== SAUSA300_0677 (Putative deoxyribodipyrimidine photolyase), Staphylococcus aureus ==

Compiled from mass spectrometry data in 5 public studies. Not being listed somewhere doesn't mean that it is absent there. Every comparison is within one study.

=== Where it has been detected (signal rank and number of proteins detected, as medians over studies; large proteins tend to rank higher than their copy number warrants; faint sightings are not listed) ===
cultured cells [no. 800 of 1900 (3 studies, 750 to 1200)]

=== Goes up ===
Staphylococcus aureus JE2 (MRSA) cultures grown on agar; growth in milk vs growth on BHI: 1.9× (n=5)
Staphylococcus aureus JE2 (MRSA) cultures grown on agar; growth in milk vs growth on bovine serum: 5.2× (n=5)

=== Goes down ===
Staphylococcus aureus USA300 LAC wild-type cells grown in TSB; 500 µM 2,2-dipyridyl (6 h) vs untreated: 1.7× (n=3)
Staphylococcus aureus USA300 Lac (JE2) cells; 6 µM L15 (5 h) vs DMSO: 4.2× (n=4)
Staphylococcus aureus USA300 JE2 cultures in BHI broth; cefazolin (16 µg/mL) vs untreated: 2.2× (n=3)
Staphylococcus aureus JE2 (MRSA) cultures grown on agar; growth on bovine serum vs growth on BHI: 2.3× (n=5)